Title: col18a1a (Collagen type XVIII alpha 1 chain a isoform X2), Danio rerio

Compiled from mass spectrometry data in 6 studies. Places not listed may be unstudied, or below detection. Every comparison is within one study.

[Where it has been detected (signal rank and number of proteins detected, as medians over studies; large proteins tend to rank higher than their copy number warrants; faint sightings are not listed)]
- embryo; no. 560 of 4600 (2 studies, 330 to 780)
- larva; no. 830 of 6000 (1 study)
- gastrointestinal tract; no. 470 of 1700 (1 study)
- atrium; no. 870 of 5300 (1 study)
- PAC2 cells; no. 4300 of 6400 (1 study)

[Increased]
- day 14 (stationary phase) vs day 8 (exponential phase) — zebrafish PAC2 embryonic cell line cultured cells — 3.1× (n=4)
- day 28 (late stationary phase) vs day 4 (early exponential phase) — zebrafish PAC2 embryonic cell line cultured cells — 5.6× (n=3)
- day 18 (early stationary phase) vs day 7 (mid-exponential phase) — zebrafish PAC2 embryonic cell line cultured cells — 3.6× (n=3)